**Homo sapiens Xylulose kinase (XYLB)**

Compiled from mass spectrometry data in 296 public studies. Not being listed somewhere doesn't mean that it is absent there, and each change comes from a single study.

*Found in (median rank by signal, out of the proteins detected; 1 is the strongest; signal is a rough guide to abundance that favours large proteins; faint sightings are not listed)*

- kidney tubules [#470 of 5000 (1 study)]
- choroid plexus organoids [#1200 of 6300 (1 study)]
- Merkel cell carcinoma xenograft tumor (Homo sapiens with Mus musculus) [#1500 of 11000 (1 study)]
- primary hepatocytes [#1100 of 4900 (3 studies, 920 to 1200)]
- hepatocytes [#1000 of 3500 (7 studies, 720 to 2400)]
- liver [#1200 of 4800 (18 studies, middle half 950 to 1400)]
- HPAC cells [#1600 of 6100 (1 study)]
- K029A cells [#1700 of 6600 (1 study)]
- HepAD38 cells [#1400 of 4400 (1 study)]
- Caco-2 cells [#1600 of 4900 (6 studies, 860 to 4400)]
- kidney tubulointerstitium [#2000 of 6800 (1 study)]
- hepatocyte spheroids [#1400 of 3200 (3 studies, 1200 to 1700)]
- HepG2 cells [#2000 of 6700 (17 studies, middle half 1700 to 2500)]
- WaGa cells (Homo sapiens with Merkel cell polyomavirus) [#1600 of 4200 (1 study)]
- kidney cortex [#1800 of 4600 (2 studies, 1600 to 2100)]
- colorectal tumor [#2400 of 8000 (2 studies, 210 to 4700)]
- SK-N-BE(2) cells [#2400 of 7600 (1 study)]
- Huh-7 Lunet cells [#1400 of 2700 (1 study)]
- SaOS-2 cells [#2300 of 7000 (1 study)]
- articular chondrocytes [#2400 of 7200 (1 study)]
- SK-MEL-28 cells [#3100 of 11000 (1 study)]
- liver metastasis [#2500 of 7000 (1 study)]
- skin tumor [#2500 of 6500 (1 study)]
- patient-derived tumoroids [#2600 of 6600 (1 study)]
- kidney [#2100 of 4200 (4 studies, 1800 to 2400)]
- VL-17A cells [#2500 of 6100 (1 study)]
- MKL-1 cells (Homo sapiens with Merkel cell polyomavirus) [#2100 of 3900 (1 study)]
- A549-ACE2 cells (Homo sapiens with Severe acute respiratory syndrome coronavirus 2) [#2600 of 6000 (2 studies, 1800 to 3400)]
- SW1463 cells [#3100 of 8600 (1 study)]
- metastatic pancreatic ductal adenocarcinoma tumor [#2800 of 7000 (1 study)]
- LNCaP AI cells [#2800 of 6700 (1 study)]
- macrophages [#2100 of 3900 (1 study)]
- QBI-293 cells [#2900 of 7000 (1 study)]
- C3A cells [#2000 of 3400 (1 study)]
- SNU-C5 cells (Homo sapiens with Escherichia coli) [#3300 of 9100 (1 study)]
- liver spheroids [#2700 of 5900 (1 study)]
- HEK293T cells (Homo sapiens with Severe acute respiratory syndrome coronavirus 2) [#2500 of 5200 (1 study)]
- Hs 578T cells [#2600 of 5500 (1 study)]
- A549-ACE2 cells (Homo sapiens with Severe acute respiratory syndrome-related coronavirus) [#2700 of 5700 (1 study)]
- OV81.2 cells [#3000 of 7200 (1 study)]
- 1321N1 cells [#3800 of 11000 (1 study)]
- gingival fibroblasts (Homo sapiens with Human alphaherpesvirus 1) [#2600 of 5200 (1 study)]
- WM239A cells [#3100 of 7200 (1 study)]
- melanoma [#3200 of 7400 (2 studies, 2600 to 3900)]
- prostate tumor orthograft (Homo sapiens with Mus musculus) [#2000 of 3000 (1 study)]
- SNU-C5 cells [#3400 of 8000 (1 study)]
- jejunal enterocytes [#3000 of 6200 (1 study)]
- PeTa cells [#2300 of 3700 (1 study)]
- Huh7 cells [#3400 of 7900 (6 studies, 1900 to 4600)]
- KM12C cells [#3100 of 6800 (1 study)]
- A549-ACE2 cells [#3000 of 6000 (2 studies, 2400 to 3600)]
- Huh7 cells (Homo sapiens with SARS coronavirus) [#3100 of 6500 (1 study)]
- D283 Med cells [#3800 of 9600 (1 study)]
- blood [#2300 of 3400 (1 study)]
- LNCaP cells [#3200 of 6600 (3 studies, 3000 to 3800)]
- Kasumi-1 cells [#2700 of 4500 (1 study)]
- RKO cells [#3300 of 6600 (4 studies, 1700 to 4500)]
- HEK293T cells [#3300 of 6700 (16 studies, middle half 2300 to 4100)]
- MAST109 cells [#3800 of 8700 (1 study)]
- neutrophils [#2600 of 3900 (2 studies, 1600 to 3500)]
- jejunal mucosa [#3300 of 6400 (1 study)]
- EA.hy926 cells [#3600 of 7900 (2 studies)]
- Jurkat cells [#3500 of 7200 (8 studies, middle half 2800 to 4000)]
- breast tumor [#3200 of 5800 (2 studies, 2800 to 3600)]
- bronchial epithelial cells [#3100 of 5500 (1 study)]
- LS180 cells [#4400 of 11000 (1 study)]
- U-87 MG cells [#3700 of 7400 (1 study)]
- Caco-2 cells (Homo sapiens with Severe acute respiratory syndrome coronavirus 2) [#3400 of 6300 (2 studies, 2300 to 4500)]
- exocrine pancreas [#3500 of 6700 (1 study)]
- 143B cells [#2900 of 4500 (1 study)]
- A375 cells [#3500 of 6200 (7 studies, 2500 to 4800)]
- PC-3 cells [#3800 of 7500 (4 studies, 3500 to 4200)]
- mammary epithelial and breast cancer cell lines [#2900 of 4300 (1 study)]
- germinal vesicle oocytes [#3400 of 6000 (1 study)]
- cancer-associated fibroblasts [#3500 of 6400 (1 study)]
- bronchial epithelial cells (Homo sapiens with Severe acute respiratory syndrome-related coronavirus) [#3300 of 5400 (1 study)]
- MEL202 R625G-DEG cells [#4000 of 7900 (1 study)]
- T-ALL cells [#3900 of 7500 (1 study)]
- KCNR cells [#4200 of 8700 (1 study)]
- pancreas [#3600 of 6400 (2 studies, 3000 to 4200)]
- bronchial epithelial cells (Homo sapiens with Severe acute respiratory syndrome coronavirus 2) [#3300 of 5400 (1 study)]
- A2780 cells [#4000 of 7600 (2 studies, 3100 to 4800)]
- medulloblastoma [#4000 of 7700 (2 studies, 3600 to 4500)]
- KM12SM cells [#3700 of 6700 (1 study)]
- AML cells [#3700 of 6600 (1 study)]
- iPSC-derived macrophages [#4400 of 9100 (1 study)]
- BT-474 cells [#3600 of 6100 (3 studies, 2700 to 5600)]
- SK-MEL-239 cells [#3200 of 4700 (1 study)]
- dermal fibroblasts [#3600 of 5800 (3 studies, 180 to 3800)]
- colorectal adenoma [#3400 of 5200 (2 studies, 3300 to 3400)]
- colorectal cancer organoids [#3700 of 6300 (2 studies)]
- mesenchymal stem cells [#4100 of 7500 (1 study)]
- A549 cells [#4100 of 7400 (13 studies, middle half 2700 to 4900)]
- iPSC-derived microglia [#3900 of 6700 (2 studies, 3400 to 4300)]
- Mast97 cells [#4400 of 8700 (1 study)]
- U2OS cells [#4200 of 8000 (5 studies, 3500 to 5100)]
- THP-1 macrophages [#3800 of 6300 (2 studies, 3000 to 4500)]
- T47D cells [#3700 of 5800 (2 studies, 3000 to 4300)]
- Huh7 cells (Homo sapiens with MERS coronavirus) [#4000 of 6900 (1 study)]
- NCI-H1568 cells [#4100 of 7200 (1 study)]
- osteoblasts [#4000 of 7100 (1 study)]
- Huh7 cells (Homo sapiens with Severe acute respiratory syndrome coronavirus 2) [#4300 of 7600 (1 study)]
- BT-20 cells [#4400 of 8100 (1 study)]
- GP2d cells [#3900 of 6200 (1 study)]
- NCI-H660 cells [#4800 of 9500 (1 study)]
- K562 cells [#4200 of 7200 (6 studies, 3200 to 4900)]
- HFFF-TERT fibroblasts (Homo sapiens with Human betaherpesvirus 5) [#4300 of 7800 (1 study)]
- MOLT-4 cells [#3500 of 5000 (1 study)]
- medulloblastoma tumor [#4500 of 8300 (1 study)]
- SK-MEL-2 cells [#4000 of 6600 (1 study)]
- endothelial colony forming cells [#4500 of 8300 (1 study)]
- A549 cells (Homo sapiens with Simian adenovirus Y25 with Severe acute respiratory syndrome coronavirus 2) [#4000 of 6400 (1 study)]
- THP-1 cells [#3900 of 6100 (5 studies, 1600 to 4200)]
- MV4-11 cells [#4600 of 8400 (2 studies, 3000 to 6100)]
- PSN1 cells [#4700 of 8900 (1 study)]
- HCCLM3 cells [#3800 of 5800 (1 study)]
- LPS141 cells [#4100 of 6600 (1 study)]
- H460 cells [#4100 of 6500 (1 study)]
- HAP1 cells [#4700 of 8600 (3 studies, 4600 to 4900)]
- HT-1080 cells [#4600 of 8200 (1 study)]
- CD34+ hematopoietic stem/progenitor cells [#4300 of 7000 (1 study)]
- GAMG cells [#4400 of 7400 (1 study)]
- colon organoids [#4300 of 6800 (1 study)]
- HEK293 cells [#4400 of 7100 (11 studies, middle half 3200 to 4700)]
- cultured adipocytes [#4000 of 6000 (1 study)]
- SH-SY5Y cells [#5000 of 9400 (4 studies, 3500 to 6200)]
- HCT116 cells [#4900 of 8800 (4 studies, 4200 to 5700)]
- GSC456 glioblastoma stem cells [#4400 of 7000 (1 study)]
- PANC-1 cells [#4800 of 8400 (3 studies, 3200 to 4900)]
- U1 cells (Homo sapiens with Human immunodeficiency virus 1) [#4200 of 6400 (1 study)]
- cancer cell lines [#4400 of 6900 (2 studies, 4300 to 4500)]
- mammary xenograft tumor (Homo sapiens with Mus musculus) [#4800 of 8100 (1 study)]
- MDA-MB-231 cells [#4400 of 6800 (8 studies, middle half 3200 to 5200)]
- esophagus [#4100 of 6000 (1 study)]
- SW620 cells [#4400 of 6800 (3 studies, 3600 to 4900)]
- A549 cells (Homo sapiens with Influenza A virus) [#5000 of 8800 (2 studies, 5000 to 5100)]
- OV231 cells [#4500 of 7200 (1 study)]
- Ishikawa cells [#4400 of 6800 (1 study)]
- prostate cancer cells [#5300 of 9600 (1 study)]
- MelJuSo cells [#4400 of 6700 (1 study)]
- breast [#4700 of 7300 (1 study)]
- lung [#5400 of 9800 (2 studies, 5000 to 5800)]
- pancreatic tumor [#5000 of 8200 (2 studies, 4700 to 5200)]
- VCaP cells [#4600 of 7100 (1 study)]
- lentoid bodies [#5100 of 8700 (1 study)]
- 293T cells (Homo sapiens with Severe acute respiratory syndrome coronavirus 2) [#4800 of 7600 (1 study)]
- NB1 cells [#5000 of 8300 (2 studies, 4400 to 5700)]
- jejunal enteroids [#4500 of 6700 (1 study)]
- COR-L24 cells [#5100 of 8500 (1 study)]
- prefrontal cortex [#5100 of 8500 (1 study)]
- OCI-Ly1 cells [#4900 of 7900 (1 study)]
- SW480 cells [#4800 of 7400 (2 studies, 4300 to 5300)]
- MCF-7 cells [#4900 of 7600 (7 studies, 2900 to 5400)]
- THP-1 macrophages (Homo sapiens with Vaccinia virus) [#4800 of 7200 (1 study)]
- osteosarcoma cells [#4700 of 7100 (1 study)]
- 293T cells [#4900 of 7600 (1 study)]
- ovarian tumor [#5300 of 8900 (1 study)]
- MIA PaCa-2 cells [#4900 of 7400 (2 studies, 4100 to 5600)]
- microglia [#4800 of 7200 (1 study)]
- foreskin fibroblasts [#5300 of 8800 (1 study)]
- NALM-6 cells [#5100 of 8100 (1 study)]
- kidney tubular epithelial cells [#5500 of 9200 (1 study)]
- giant cell tumor of bone cells [#4800 of 7000 (1 study)]
- BT-549 cells [#4800 of 7000 (1 study)]
- MM.1S cells [#5100 of 7600 (2 studies, 4400 to 5700)]
- bone marrow mesenchymal stem cells [#4900 of 7100 (1 study)]
- Calu-3 cells (Homo sapiens with Severe acute respiratory syndrome coronavirus 2) [#5100 of 7400 (1 study)]
- embryoid bodies [#5600 of 8900 (1 study)]
- LS1034 cells [#5300 of 7900 (1 study)]
- H441 cells [#5300 of 7600 (1 study)]
- embryonic stem cells [#5900 of 9200 (2 studies, 5700 to 6000)]
- HUVEC [#5600 of 8500 (1 study)]
- MD55A3 cells [#5400 of 7700 (1 study)]
- blood outgrowth endothelial cells [#5600 of 8300 (1 study)]
- JJN-3 cells [#5700 of 8400 (1 study)]
- aortic endothelial cells [#5800 of 8600 (1 study)]
- liver endothelial cells [#5800 of 8400 (1 study)]
- MDA-MB-468 cells [#6500 of 11000 (1 study)]
- brain endothelial cells [#5800 of 8500 (1 study)]
- lymphoma cell lines [#6100 of 9100 (1 study)]
- kidney endothelial cells [#5900 of 8500 (1 study)]
- cardiac endothelial cells [#5900 of 8400 (1 study)]
- HEK293 Flp-In cells [#5900 of 8400 (1 study)]
- lung endothelial cells [#5900 of 8500 (1 study)]
- T-REx-293 cells [#6200 of 8900 (1 study)]

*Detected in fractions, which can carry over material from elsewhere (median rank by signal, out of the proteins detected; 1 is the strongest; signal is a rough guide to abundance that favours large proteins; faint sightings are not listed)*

- Huh7 cells, cytoplasm [#1500 of 5700 (1 study)]
- LS1034 cells, culture medium [#1600 of 5700 (1 study)]

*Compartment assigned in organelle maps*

- cytosol [U2OS cells, HEK293 cells, SGBS preadipocytes]

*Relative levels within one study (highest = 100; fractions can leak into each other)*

- skin cancer cell lines 100, pleura cancer cell lines 79, haematopoietic and lymphoid cancer cell lines 73, stomach cancer cell lines 72, down to autonomic ganglia cancer cell lines 19
- SK-BR-3 cells 100, HCC70 cells 59, HCC1569 cells 59, HCC1937 cells 53, down to BT-549 cells 32
- HCC1143 cells 100, HCC38 cells 88, HCC1419 cells 84, BT-20 cells 63, down to MCF7 cells 45
- HCC2157 cells 100, MDA-MB-453 cells 80, SUM185PE cells 64, HCC1599 cells 63, down to MDA-MB-468 cells 39
- A375 cells 100, G-361 cells 94, SK-MEL-3 cells 65, SH-4 cells 56, down to RPMI-7951 cells 36
- BE-13 cells 100, PEER cells 70, Jurkat cells 51, A3 cells 49, down to Kasumi-9 cells 19
- Jurkat cells 100, HEK293T cells 70, SK-N-AS cells 17, CAL-33 cells 10
- HepG2 cells 100, HuH-1 cells 81, Huh7 cells 66, HLE cells 21, down to SNU-182 cells 1
- HPAC cells 100, PANC-1 cells 28, MIA PaCa-2 cells 14, AsPC-1 cells 12, down to SW1990 cells 5
- HepG2 cells 100, RKO cells 49, LNCaP cells 36, U2OS cells 26, down to GAMG cells 2
- HepG2 cells 100, HuH-1 cells 81, Huh7 cells 66, HLE cells 21, down to PH5CH-LTm cells 1
- fractions of HEK293T cells: REEP5-positive ER membrane vesicles 100, microsomes 19, whole 10

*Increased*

- 22Rv1 prostate cancer cells vs benign RWPE-1 cells, both in MEM [human 22Rv1 prostate cancer cells vs human RWPE-1 benign prostate epithelial cells]: 2.6-fold (n=3)
- Ngn2-induced neurons (18 days) vs hiPSCs [human hiPSC-derived Ngn2-induced neurons vs human hiPSCs]: 5.7-fold (n=2)
- day 4 vs day 0 of neuronal differentiation [H9 human embryonic stem cells differentiating into induced neurons by NGN2 induction]: 1.5-fold (n=2)
- day 6 vs day 0 of neuronal differentiation [H9 human embryonic stem cells differentiating into induced neurons by NGN2 induction]: 2-fold (n=2)
- day 8 vs day 0 of neuronal differentiation [H9 human embryonic stem cells differentiating into induced neurons by NGN2 induction]: 2.3-fold (n=2)
- day 10 vs day 0 of neuronal differentiation [H9 human embryonic stem cells differentiating into induced neurons by NGN2 induction]: 2.3-fold (n=2)
- day 12 vs day 0 of neuronal differentiation [H9 human embryonic stem cells differentiating into induced neurons by NGN2 induction]: 2.3-fold (n=2)
- day 60 vs day 5 of maturation, cTnC D65A mutant [human iPSC-derived cardiomyocytes]: 3.8-fold (n=3)
- day 13 of differentiation vs day 0 iPSCs [human Ff-I01 iPSCs differentiated into hepatocyte-like cells in 2D culture]: 2-fold (n=3)
- day 17 of differentiation vs day 0 iPSCs [human Ff-I01 iPSCs differentiated into hepatocyte-like cells in 2D culture]: 4.1-fold (n=2)
- day 21 of differentiation vs day 0 iPSCs [human Ff-I01 iPSCs differentiated into hepatocyte-like cells in 2D culture]: 6.7-fold (n=3)
- apical-out suspension culture vs Matrigel culture, both in differentiation medium for 6 days [human jejunal enteroids derived from adult stem cells]: 2.7-fold (n=4)
- LNCaP prostate cancer cells vs benign RWPE-1 cells, both in MEM [human LNCaP prostate cancer cells vs human RWPE-1 benign prostate epithelial cells]: 3.6-fold (n=3)
- lung tumor vs normal tumor-adjacent tissue [lung tissue of non-small cell lung cancer patients]: 2.1-fold (n=25)
- hydroxychloroquine vs water control [human MIA PaCa-2 pancreatic cancer cells]: quantified only in HCQ (n=3)
- EZH2 inhibitor vs DMSO [human OCI-Ly18 diffuse large B cell lymphoma cells]: 2-fold (n=4)
- 5 uM brequinar (7 days) vs DMSO [human PaTu-8902 pancreatic cancer cells]: 1.4-fold (n=3)
- PC3 prostate cancer cells vs benign RWPE-1 cells, both in MEM [human PC3 prostate cancer cells vs human RWPE-1 benign prostate epithelial cells]: 3.2-fold (n=3)
- 10 µM TBBPA vs DMSO (8 days) [in vitro differentiated human SGBS adipocytes]: 1.6-fold (n=4)
- DOT1L inhibitor plus EZH2 inhibitor vs DMSO [human SU-DHL-6 diffuse large B cell lymphoma cells]: 1.5-fold (n=4)
- SW620 vs SW480 cells [human SW620 colorectal adenocarcinoma cells vs human SW480 colorectal adenocarcinoma cells]: 1.4-fold (n=3)

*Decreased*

- adrenocortical tumour vs normal adrenal tissue [adrenal gland tissue from children]: 1.7-fold (n=32)
- Alzheimer's disease vs age-matched controls [angular gyrus of human brain, sarkosyl-insoluble fraction]: 1.9-fold (n=44)
- BRG1 knockout after 8 months vs early time point [human HCT116 colorectal cancer cells]: 1.4-fold (n=2)
- CB093 (24 h) vs DMSO [human HCT-116 colon cancer cells]: 1.6-fold (n=4)
- indisulam (24 h) vs DMSO [human HCT116 cells]: 2.3-fold (n=6)
- chronic heat stress 39 °C for 4 days vs 37 °C, wild type [human HEK293T cells]: 2-fold (n=3)
- iPSC 201B7 vs parental dermal fibroblasts [human induced pluripotent stem cells 201B7 vs human dermal fibroblasts HDF1388 in culture]: quantified only in Fibroblasts (n=3)
- day 10 of neuronal differentiation vs undifferentiated iPSCs [human KOLF2.1J iPSCs differentiated into neurons in culture]: 2-fold (n=5)
- chronic BRAF-inhibitor resistant vs parental, both DMSO-treated [human K029A melanoma cells]: 1.5-fold (n=3)
- 100 nM CG-428 (2 h) vs DMSO [human KM-12 colorectal cancer cells]: 1.6-fold (n=3)
- hepatocellular carcinoma tumor vs adjacent non-tumor tissue [liver tissue from patients with hepatocellular carcinoma]: 2.4-fold (n=124)
- lymphocyte-rich hepatocellular carcinoma vs adjacent normal tissue [formalin-fixed paraffin-embedded liver tissue from patients with hepatocellular carcinoma]: 2.2-fold (n=13)
- hepatocellular carcinoma tumor vs adjacent non-tumorous liver [immune cell-depleted cell pellets (tumor, hepatocyte and stromal cells) from liver tissue of patients with hepatocellular carcinoma]: 2.6-fold (n=29)
- severe alcohol-related hepatitis vs healthy liver [RIPA-soluble protein fraction of human liver tissue]: 2.2-fold (n=11)
- alcohol-related cirrhosis vs healthy liver [RIPA-soluble protein fraction of human liver tissue]: 1.7-fold (n=11)
- tamoxifen-resistant (TAMR) cells with 4-hydroxytamoxifen vs parental cells in normal medium [human MCF7 breast cancer cells]: 1.6-fold (n=3)
- JNJ-64619178 plus indisulam (96 h) vs DMSO [human PSN1 pancreatic cancer cells]: 1.8-fold (n=8)
- TBXT-inhibiting DARPin D4 vs control DARPin E3_5, both with non-targeting sgRNA [human UM-Chor1 chordoma cells expressing Cas9]: 3.4-fold (n=3)
- TBXT-inhibiting DARPin D4 vs control DARPin E3_5, both with IGFBP3 knockout [human UM-Chor1 chordoma cells expressing Cas9]: 2.7-fold (n=3)

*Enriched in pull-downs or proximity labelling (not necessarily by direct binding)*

- TLR7 probe vs IgG control [streptavidin pull-downs of cell-surface proximity-labelled human MEL562 melanoma cells]: quantified only in TLR7 probe (n=3)

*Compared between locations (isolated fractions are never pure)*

- membrane/organelle fraction vs cytosol, resting cells [Homo sapiens CD4+ T cells]: 2-fold lower (n=3)
- hepatic stellate cells vs hepatocytes [Homo sapiens]: quantified only in Hepatocytes (n=3)
- HepG2 cells vs PH5CH hepatocytes [Homo sapiens]: 31-fold higher (n=3)
- liver sinusoidal endothelial cells vs hepatocytes [Homo sapiens]: 7.8-fold lower (n=3)
- islets vs exocrine tissue, non-pregnant [Homo sapiens]: 2.4-fold lower (n=6)